Saccharomyces cerevisiae SHE9 (Sensitive to high expression protein 9, mitochondrial)

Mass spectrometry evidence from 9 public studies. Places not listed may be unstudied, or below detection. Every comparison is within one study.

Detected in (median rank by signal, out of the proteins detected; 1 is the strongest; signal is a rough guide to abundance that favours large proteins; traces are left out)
cultured cells [rank 2400 of 3900 (7 studies, 1500 to 2900)]

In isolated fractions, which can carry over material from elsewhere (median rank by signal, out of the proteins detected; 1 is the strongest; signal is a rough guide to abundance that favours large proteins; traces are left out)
cultured cells, mitochondria [rank 820 of 3300 (2 studies, 640 to 1000)]

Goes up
wild-type Saccharomyces cerevisiae cells grown in SCD medium | rpn4 deletion vs wild type, both untreated | quantified only in rpn4 untreated (n=4)